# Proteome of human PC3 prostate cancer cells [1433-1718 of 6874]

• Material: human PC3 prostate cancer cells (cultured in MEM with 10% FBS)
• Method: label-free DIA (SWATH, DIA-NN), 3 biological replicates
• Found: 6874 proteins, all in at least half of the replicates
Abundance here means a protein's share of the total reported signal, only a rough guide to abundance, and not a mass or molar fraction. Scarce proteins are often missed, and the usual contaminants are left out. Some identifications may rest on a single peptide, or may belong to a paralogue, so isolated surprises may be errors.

1433. IDH3B, Isocitrate dehydrogenase [NAD] subunit beta, mitochondrial — 0.012%
1434. CCDC47, PAT complex subunit CCDC47 — 0.012%
1435. EIF2B1, Translation initiation factor eIF2B subunit alpha — 0.012%
1436. RPS27L, Ribosomal protein eS27-like — 0.012%
1437. RCC1, Regulator of chromosome condensation — 0.012%
1438. IPO4, Importin-4 — 0.012%
1439. SNX6, Sorting nexin-6 — 0.012%
1440. XAB2, Pre-mRNA-splicing factor SYF1 — 0.012%
1441. SRP54, Signal recognition particle subunit SRP54 — 0.012%
1442. PDLIM7, PDZ and LIM domain protein 7 — 0.012%
1443. PURB, Transcriptional regulator protein Pur-beta — 0.012%
1444. TNPO3, Transportin-3 — 0.012%
1445. COPS8, COP9 signalosome complex subunit 8 — 0.012%
1446. PTK2, Focal adhesion kinase 1 — 0.012%
1447. MRPS15, Small ribosomal subunit protein uS15m — 0.012%
1448. ARPC1A, Actin-related protein 2/3 complex subunit 1A — 0.012%
1449. GALNT2, Polypeptide N-acetylgalactosaminyltransferase 2 — 0.012%
1450. RAC2, Ras-related C3 botulinum toxin substrate 2 — 0.011%
1451. SNX2, Sorting nexin-2 — 0.011%
1452. UFL1, E3 UFM1-protein ligase 1 — 0.011%
1453. COPS4, COP9 signalosome complex subunit 4 — 0.011%
1454. S100A16, Protein S100-A16 — 0.011%
1455. TMEM43, Transmembrane protein 43 — 0.011%
1456. NAPA, Alpha-soluble NSF attachment protein — 0.011%
1457. HAGH, Hydroxyacylglutathione hydrolase, mitochondrial — 0.011%
1458. UBE2K, Ubiquitin-conjugating enzyme E2 K — 0.011%
1459. SFXN3, Sideroflexin-3 — 0.011%
1460. PYCR3, Pyrroline-5-carboxylate reductase 3 — 0.011%
1461. HNRNPH3, Heterogeneous nuclear ribonucleoprotein H3 — 0.011%
1462. EIF2A, Eukaryotic translation initiation factor 2A — 0.011%
1463. PELP1, Proline-, glutamic acid- and leucine-rich protein 1 — 0.011%
1464. ATG7, Ubiquitin-like modifier-activating enzyme ATG7 — 0.011%
1465. UBFD1, Ubiquitin domain-containing protein UBFD1 — 0.011%
1466. CNN2, Calponin-2 — 0.011%
1467. LRBA, Lipopolysaccharide-responsive and beige-like anchor protein — 0.011%
1468. ATP6V0C, V-type proton ATPase 16 kDa proteolipid subunit c — 0.011%
1469. DNAJB11, DnaJ homolog subfamily B member 11 — 0.011%
1470. VAMP3, Vesicle-associated membrane protein 3 — 0.011%
1471. GNA13, Guanine nucleotide-binding protein subunit alpha-13 — 0.011%
1472. HEXB, Beta-hexosaminidase subunit beta — 0.011%
1473. MESD, LRP chaperone MESD — 0.011%
1474. ATP6V0D1, V-type proton ATPase subunit d 1 — 0.011%
1475. SNRPF, Small nuclear ribonucleoprotein F — 0.011%
1476. PRPF6, Pre-mRNA-processing factor 6 — 0.011%
1477. UBXN1, UBX domain-containing protein 1 — 0.011%
1478. FUBP3, Far upstream element-binding protein 3 — 0.011%
1479. ATP6AP1, V-type proton ATPase subunit S1 — 0.011%
1480. SLC25A4, ADP/ATP translocase 1 — 0.011%
1481. PSMD5, 26S proteasome non-ATPase regulatory subunit 5 — 0.011%
1482. RAB3GAP2, Rab3 GTPase-activating protein non-catalytic subunit — 0.011%
1483. GRN, Progranulin — 0.011%
1484. RAP2B, Ras-related protein Rap-2b — 0.011%
1485. CRK, Adapter molecule crk — 0.011%
1486. NDUFS8, NADH dehydrogenase [ubiquinone] iron-sulfur protein 8, mitochondrial — 0.011%
1487. PIP4K2C, Phosphatidylinositol 5-phosphate 4-kinase type-2 gamma — 0.011%
1488. POFUT1, GDP-fucose protein O-fucosyltransferase 1 — 0.011%
1489. VPS4A, Vacuolar protein sorting-associated protein 4A — 0.011%
1490. ARL3, ADP-ribosylation factor-like protein 3 — 0.011%
1491. FOLH1, Glutamate carboxypeptidase 2 — 0.011%
1492. XRN2, 5'-3' exoribonuclease 2 — 0.011%
1493. TNKS1BP1, 182 kDa tankyrase-1-binding protein — 0.011%
1494. CLGN, Calmegin — 0.011%
1495. NUMB, Protein numb homolog — 0.011%
1496. MRPS2, Small ribosomal subunit protein uS2m — 0.011%
1497. PPAT, Amidophosphoribosyltransferase — 0.011%
1498. RBM26, RNA-binding protein 26 — 0.011%
1499. GFM1, Elongation factor G, mitochondrial — 0.011%
1500. MCM5, DNA replication licensing factor MCM5 — 0.011%
1501. ATP5MK, ATP synthase F(0) complex subunit k, mitochondrial — 0.011%
1502. RALYL, RNA-binding Raly-like protein — 0.011%
1503. AK3, GTP:AMP phosphotransferase AK3, mitochondrial — 0.011%
1504. UBE2L6, Ubiquitin/ISG15-conjugating enzyme E2 L6 — 0.011%
1505. DENR, Density-regulated protein — 0.011%
1506. TUBG1, Tubulin gamma-1 chain — 0.011%
1507. APP, Amyloid-beta precursor protein — 0.011%
1508. CABP7, Calcium-binding protein 7 — 0.011%
1509. MPDU1, Mannose-P-dolichol utilization defect 1 protein — 0.011%
1510. PREB, Guanine nucleotide-exchange factor SEC12 — 0.011%
1511. ATP5F1E/ATP5F1EP2, ATP synthase F(1) complex subunit epsilon, mitochondrial — 0.011%
1512. CD9, CD9 antigen — 0.011%
1513. PLCH1, 1-phosphatidylinositol 4,5-bisphosphate phosphodiesterase eta-1 — 0.011%
1514. PTPN11, Tyrosine-protein phosphatase non-receptor type 11 — 0.011%
1515. PCNP, PEST proteolytic signal-containing nuclear protein — 0.011%
1516. RPA1, Replication protein A 70 kDa DNA-binding subunit — 0.011%
1517. CTBP2, C-terminal-binding protein 2 — 0.011%
1518. SLC38A1, Sodium-coupled neutral amino acid symporter 1 — 0.011%
1519. NTMT1, N-terminal Xaa-Pro-Lys N-methyltransferase 1 — 0.011%
1520. XPNPEP1, Xaa-Pro aminopeptidase 1 — 0.011%
1521. AGK, Acylglycerol kinase, mitochondrial — 0.011%
1522. HMGB2, High mobility group protein B2 — 0.011%
1523. DUSP12, Dual specificity protein phosphatase 12 — 0.011%
1524. PREP, Prolyl endopeptidase — 0.011%
1525. DYNC1LI2, Cytoplasmic dynein 1 light intermediate chain 2 — 0.011%
1526. HCFC1, Host cell factor 1 — 0.011%
1527. EXOC6B, Exocyst complex component 6B — 0.011%
1528. GSTT1, Glutathione S-transferase theta-1 — 0.011%
1529. CNP, 2',3'-cyclic-nucleotide 3'-phosphodiesterase — 0.011%
1530. CPSF6, Cleavage and polyadenylation specificity factor subunit 6 — 0.011%
1531. EMC7, Endoplasmic reticulum membrane protein complex subunit 7 — 0.011%
1532. TMSB10, Thymosin beta-10 — 0.011%
1533. NDUFS1, NADH-ubiquinone oxidoreductase 75 kDa subunit, mitochondrial — 0.011%
1534. NRP1, Neuropilin-1 — 0.011%
1535. MTDH, Protein LYRIC — 0.011%
1536. DNAJC11, DnaJ homolog subfamily C member 11 — 0.011%
1537. NDUFB9, NADH dehydrogenase [ubiquinone] 1 beta subcomplex subunit 9 — 0.011%
1538. NUP133, Nuclear pore complex protein Nup133 — 0.011%
1539. USP9X, Ubiquitin carboxyl-terminal hydrolase 9X — 0.011%
1540. GCLC, Glutamate--cysteine ligase catalytic subunit — 0.011%
1541. PSMG2, Proteasome assembly chaperone 2 — 0.01%
1542. CTNNBL1, Beta-catenin-like protein 1 — 0.01%
1543. ABHD11, sn-1-specific diacylglycerol lipase ABHD11 — 0.01%
1544. UBQLN1, Ubiquilin-1 — 0.01%
1545. RAB13, Ras-related protein Rab-13 — 0.01%
1546. RAB5A, Ras-related protein Rab-5A — 0.01%
1547. STXBP3, Syntaxin-binding protein 3 — 0.01%
1548. METTL13, eEF1A lysine and N-terminal methyltransferase — 0.01%
1549. PURA, Transcriptional activator protein Pur-alpha — 0.01%
1550. CHD4, Chromodomain-helicase-DNA-binding protein 4 — 0.01%
1551. INF2, Inverted formin-2 — 0.01%
1552. CYP51A1, Lanosterol 14-alpha demethylase — 0.01%
1553. CLNS1A, Methylosome subunit pICln — 0.01%
1554. CHRAC1, Chromatin accessibility complex protein 1 — 0.01%
1555. TMEM214, Transmembrane protein 214 — 0.01%
1556. DYNC1I2, Cytoplasmic dynein 1 intermediate chain 2 — 0.01%
1557. ROCK1, Rho-associated protein kinase 1 — 0.01%
1558. RRAGC, Ras-related GTP-binding protein C — 0.01%
1559. TOMM34, Mitochondrial import receptor subunit TOM34 — 0.01%
1560. CYB5B, Cytochrome b5 type B — 0.01%
1561. MGST3, Glutathione S-transferase 3, mitochondrial — 0.01%
1562. MARK1, Serine/threonine-protein kinase MARK1 — 0.01%
1563. DIAPH1, Protein diaphanous homolog 1 — 0.01%
1564. LRRC20, Leucine-rich repeat-containing protein 20 — 0.01%
1565. FUT8, Alpha-(1,6)-fucosyltransferase — 0.01%
1566. EEF1E1, Eukaryotic translation elongation factor 1 epsilon-1 — 0.01%
1567. CLINT1, Clathrin interactor 1 — 0.01%
1568. TP53RK, EKC/KEOPS complex subunit TP53RK — 0.01%
1569. ABCD3, ATP-binding cassette sub-family D member 3 — 0.01%
1570. RPA3, Replication protein A 14 kDa subunit — 0.01%
1571. UBE2E2, Ubiquitin-conjugating enzyme E2 E2 — 0.01%
1572. NDUFS3, NADH dehydrogenase [ubiquinone] iron-sulfur protein 3, mitochondrial — 0.01%
1573. CAP2, Adenylyl cyclase-associated protein 2 — 0.01%
1574. TACC1, Transforming acidic coiled-coil-containing protein 1 — 0.01%
1575. SMC3, Structural maintenance of chromosomes protein 3 — 0.01%
1576. ARF5, ADP-ribosylation factor 5 — 0.01%
1577. RAB27B, Ras-related protein Rab-27B — 0.01%
1578. CTSB, Cathepsin B — 0.01%
1579. GMPPA, Mannose-1-phosphate guanylyltransferase regulatory subunit alpha — 0.01%
1580. ERGIC3, Endoplasmic reticulum-Golgi intermediate compartment protein 3 — 0.01%
1581. GBA2, Non-lysosomal glucosylceramidase — 0.01%
1582. RAB3GAP1, Rab3 GTPase-activating protein catalytic subunit — 0.01%
1583. SMAD2, Mothers against decapentaplegic homolog 2 — 0.01%
1584. TSG101, Tumor susceptibility gene 101 protein — 0.01%
1585. STMN2, Stathmin-2 — 0.01%
1586. DBI, Acyl-CoA-binding protein — 0.01%
1587. ATP6V1E1, V-type proton ATPase subunit E 1 — 0.01%
1588. PDE12, 2',5'-phosphodiesterase 12 — 0.01%
1589. COPS2, COP9 signalosome complex subunit 2 — 0.01%
1590. ACTL6A, Actin-like protein 6A — 0.01%
1591. IFT52, Intraflagellar transport protein 52 homolog — 0.01%
1592. CUL5, Cullin-5 — 0.01%
1593. THRAP3, Thyroid hormone receptor-associated protein 3 — 0.01%
1594. NDUFA10, NADH dehydrogenase [ubiquinone] 1 alpha subcomplex subunit 10, mitochondrial — 0.01%
1595. NDUFS7, NADH dehydrogenase [ubiquinone] iron-sulfur protein 7, mitochondrial — 0.01%
1596. ZNFX1, NFX1-type zinc finger-containing protein 1 — 0.01%
1597. NUP88, Nuclear pore complex protein Nup88 — 0.01%
1598. DSP, Desmoplakin — 0.01%
1599. LSG1, Large subunit GTPase 1 homolog — 0.01%
1600. CYFIP1, Cytoplasmic FMR1-interacting protein 1 — 0.01%
1601. ABCF3, ATP-binding cassette sub-family F member 3 — 0.0099%
1602. RPS6KA3, Ribosomal protein S6 kinase alpha-3 — 0.0099%
1603. ALDH6A1, Methylmalonate-semialdehyde/malonate-semialdehyde dehydrogenase [acylating], mitochondrial — 0.0099%
1604. GIGYF2, GRB10-interacting GYF protein 2 — 0.0099%
1605. KIFBP, KIF-binding protein — 0.0099%
1606. HMBS, Porphobilinogen deaminase — 0.0099%
1607. FAHD1, Oxaloacetate tautomerase FAHD1, mitochondrial — 0.0099%
1608. EXOC4, Exocyst complex component 4 — 0.0099%
1609. TMEM70, Transmembrane protein 70, mitochondrial — 0.0099%
1610. DPP9, Dipeptidyl peptidase 9 — 0.0099%
1611. UAP1, UDP-N-acetylhexosamine pyrophosphorylase — 0.0098%
1612. ITPR3, Inositol 1,4,5-trisphosphate-gated calcium channel ITPR3 — 0.0098%
1613. SPCS3, Signal peptidase complex subunit 3 — 0.0098%
1614. SMAP2, Stromal membrane-associated protein 2 — 0.0098%
1615. GCDH, Glutaryl-CoA dehydrogenase, mitochondrial — 0.0098%
1616. LRPAP1, Alpha-2-macroglobulin receptor-associated protein — 0.0098%
1617. LSM3, U6 snRNA-associated Sm-like protein LSm3 — 0.0098%
1618. TM7SF2, Delta(14)-sterol reductase TM7SF2 — 0.0098%
1619. NUP205, Nuclear pore complex protein Nup205 — 0.0098%
1620. TSPAN8, Tetraspanin-8 — 0.0098%
1621. ASB6, Ankyrin repeat and SOCS box protein 6 — 0.0098%
1622. EIF2B3, Translation initiation factor eIF2B subunit gamma — 0.0098%
1623. DNAJC10, DnaJ homolog subfamily C member 10 — 0.0098%
1624. IKBIP, Inhibitor of nuclear factor kappa-B kinase-interacting protein — 0.0098%
1625. BCLAF1, Bcl-2-associated transcription factor 1 — 0.0097%
1626. STRIP1, Striatin-interacting protein 1 — 0.0097%
1627. POLR1C, DNA-directed RNA polymerases I and III subunit RPAC1 — 0.0097%
1628. TST, Thiosulfate sulfurtransferase — 0.0097%
1629. LCP1, Plastin-2 — 0.0097%
1630. PRPSAP1, Phosphoribosyl pyrophosphate synthase-associated protein 1 — 0.0097%
1631. RRM2B, Ribonucleoside-diphosphate reductase subunit M2 B — 0.0097%
1632. PGP, Glycerol-3-phosphate phosphatase — 0.0097%
1633. HIGD1A, HIG1 domain family member 1A, mitochondrial — 0.0096%
1634. HLA-C, HLA class I histocompatibility antigen, C alpha chain — 0.0096%
1635. SART3, Spliceosome associated factor 3, U4/U6 recycling protein — 0.0096%
1636. HNRNPH2, Heterogeneous nuclear ribonucleoprotein H2 — 0.0096%
1637. H1-3, Histone H1.3 — 0.0096%
1638. PSMB8, Proteasome subunit beta type-8 — 0.0096%
1639. CARM1, Histone-arginine methyltransferase CARM1 — 0.0096%
1640. RMDN3, Regulator of microtubule dynamics protein 3 — 0.0096%
1641. GGCT, Gamma-glutamylcyclotransferase — 0.0096%
1642. PGM5, Phosphoglucomutase-like protein 5 — 0.0096%
1643. PLOD3, Multifunctional procollagen lysine hydroxylase and glycosyltransferase LH3 — 0.0096%
1644. RPA2, Replication protein A 32 kDa subunit — 0.0095%
1645. ATP2B1, Plasma membrane calcium-transporting ATPase 1 — 0.0095%
1646. TIPRL, TIP41-like protein — 0.0095%
1647. TXLNA, Alpha-taxilin — 0.0095%
1648. NOP58, Nucleolar protein 58 — 0.0095%
1649. GIPC1, PDZ domain-containing protein GIPC1 — 0.0095%
1650. ROMO1, Reactive oxygen species modulator 1 — 0.0095%
1651. PLPBP, Pyridoxal phosphate homeostasis protein — 0.0095%
1652. COX7A2, Cytochrome c oxidase subunit 7A2, mitochondrial — 0.0095%
1653. ZNF185, Zinc finger protein 185 — 0.0095%
1654. PARVA, Alpha-parvin — 0.0095%
1655. ICMT, Protein-S-isoprenylcysteine O-methyltransferase — 0.0095%
1656. SNRPA, U1 small nuclear ribonucleoprotein A — 0.0095%
1657. SEC62, Translocation protein SEC62 — 0.0095%
1658. HGS, Hepatocyte growth factor-regulated tyrosine kinase substrate — 0.0095%
1659. STAU1, Double-stranded RNA-binding protein Staufen homolog 1 — 0.0095%
1660. PTPN23, Tyrosine-protein phosphatase non-receptor type 23 — 0.0095%
1661. LPP, Lipoma-preferred partner — 0.0095%
1662. RMDN1, Regulator of microtubule dynamics protein 1 — 0.0094%
1663. DCAF7, DDB1- and CUL4-associated factor 7 — 0.0094%
1664. PAPSS1, Bifunctional 3'-phosphoadenosine 5'-phosphosulfate synthase 1 — 0.0094%
1665. ARFGAP1, ADP-ribosylation factor GTPase-activating protein 1 — 0.0094%
1666. NHERF2, Na(+)/H(+) exchange regulatory cofactor NHE-RF2 — 0.0094%
1667. NME2P1, Putative nucleoside diphosphate kinase — 0.0094%
1668. LIN7C, Protein lin-7 homolog C — 0.0094%
1669. TIMM29, Mitochondrial import inner membrane translocase subunit Tim29 — 0.0094%
1670. CLPP, ATP-dependent Clp protease proteolytic subunit, mitochondrial — 0.0094%
1671. PPP2R2A, Serine/threonine-protein phosphatase 2A 55 kDa regulatory subunit B alpha isoform — 0.0094%
1672. ARHGEF1, Rho guanine nucleotide exchange factor 1 — 0.0094%
1673. DNAAF5, Dynein axonemal assembly factor 5 — 0.0094%
1674. HERC4, Probable E3 ubiquitin-protein ligase HERC4 — 0.0094%
1675. DOCK5, Dedicator of cytokinesis protein 5 — 0.0094%
1676. NOMO1, BOS complex subunit NOMO1 — 0.0093%
1677. ACACA, Acetyl-CoA carboxylase 1 — 0.0093%
1678. ACOT8, Acyl-coenzyme A thioesterase 8 — 0.0093%
1679. FADD, FAS-associated death domain protein — 0.0093%
1680. CEP170, Centrosomal protein of 170 kDa — 0.0093%
1681. GOSR2, Golgi SNAP receptor complex member 2 — 0.0093%
1682. CMAS, N-acylneuraminate cytidylyltransferase — 0.0093%
1683. CPSF3, Cleavage and polyadenylation specificity factor subunit 3 — 0.0093%
1684. PPID, Peptidyl-prolyl cis-trans isomerase D — 0.0093%
1685. SMS, Spermine synthase — 0.0093%
1686. RP2, Protein XRP2 — 0.0093%
1687. CPSF7, Cleavage and polyadenylation specificity factor subunit 7 — 0.0093%
1688. CSNK1A1, Casein kinase I isoform alpha — 0.0093%
1689. LRATD2, Protein LRATD2 — 0.0092%
1690. POLR2L, DNA-directed RNA polymerases I, II, and III subunit RPABC5 — 0.0092%
1691. NCOR2, Nuclear receptor corepressor 2 — 0.0092%
1692. MICOS13, MICOS complex subunit MIC13 — 0.0092%
1693. ENSA, Alpha-endosulfine — 0.0092%
1694. RELA, Transcription factor p65 — 0.0092%
1695. AHCYL1, S-adenosylhomocysteine hydrolase-like protein 1 — 0.0092%
1696. STX7, Syntaxin-7 — 0.0092%
1697. PSMD9, 26S proteasome non-ATPase regulatory subunit 9 — 0.0092%
1698. ACO1, Cytoplasmic aconitate hydratase — 0.0092%
1699. DKC1, H/ACA ribonucleoprotein complex subunit DKC1 — 0.0092%
1700. EMC3, ER membrane protein complex subunit 3 — 0.0092%
1701. SF3B4, Splicing factor 3B subunit 4 — 0.0092%
1702. NDUFA9, NADH dehydrogenase [ubiquinone] 1 alpha subcomplex subunit 9, mitochondrial — 0.0091%
1703. TBCK, TBC domain-containing protein kinase-like protein — 0.0091%
1704. COX20, Cytochrome c oxidase assembly protein COX20, mitochondrial — 0.0091%
1705. SKIC8, Superkiller complex protein 8 — 0.0091%
1706. PPP6C, Serine/threonine-protein phosphatase 6 catalytic subunit — 0.0091%
1707. PQBP1, Polyglutamine-binding protein 1 — 0.0091%
1708. SRPRB, Signal recognition particle receptor subunit beta — 0.0091%
1709. PPIL1, Peptidyl-prolyl cis-trans isomerase-like 1 — 0.0091%
1710. LDHD, Probable D-lactate dehydrogenase, mitochondrial — 0.0091%
1711. PDIA5, Protein disulfide-isomerase A5 — 0.0091%
1712. TXNDC9, Thioredoxin domain-containing protein 9 — 0.0091%
1713. GUK1, Guanylate kinase — 0.009%
1714. DNPEP, Aspartyl aminopeptidase — 0.009%
1715. FAM120A, Constitutive coactivator of PPAR-gamma-like protein 1 — 0.009%
1716. AP2A2, AP-2 complex subunit alpha-2 — 0.009%
1717. PTRHD1, Putative peptidyl-tRNA hydrolase PTRHD1 — 0.009%
1718. AIDA, Axin interactor, dorsalization-associated protein — 0.009%